## CELE_F08F8.7, Ribulose-phosphate 3-epimerase in Caenorhabditis elegans [Q95ZW2]

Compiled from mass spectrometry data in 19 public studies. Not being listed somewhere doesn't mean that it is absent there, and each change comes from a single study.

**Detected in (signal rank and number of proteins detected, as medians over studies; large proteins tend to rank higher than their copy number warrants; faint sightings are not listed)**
- young adult	rank 1600 of 5200 (2 studies, 1400 to 1700)
- whole animal	rank 1600 of 5200 (2 studies, 1400 to 1700)
- larva	rank 1300 of 3300 (1 study)
- embryo	rank 980 of 1900 (1 study)
- dauer larva	rank 1300 of 3100 (1 study)
- whole body	rank 1900 of 5100 (5 studies, 1200 to 2600)
- whole organism	rank 1600 of 3800 (5 studies, 1300 to 3400)
- gonad	rank 1500 of 2500 (1 study)
- intestine	rank 1500 of 2100 (1 study)

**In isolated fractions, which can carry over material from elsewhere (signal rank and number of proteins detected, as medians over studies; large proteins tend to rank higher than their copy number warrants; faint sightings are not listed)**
- whole-animal lysate, soluble fraction	rank 780 of 4000 (1 study)

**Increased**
- single whole adult Caenorhabditis elegans worms | adult day 5 vs adult day 1 | 1.5x (n=11)
- insoluble fraction of lysate from non-synchronized hsp-17 deletion Caenorhabditis elegans heated at 37 °C | added Sip1 vs no added chaperone | 2.2x (n=4)
- whole adult C. elegans worms | day 5 vs day 1 of adulthood, wild type | 2x (n=4)

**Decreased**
- single whole aged Caenorhabditis elegans worms | mobility class C vs mobility class B | 1.7x (n=10)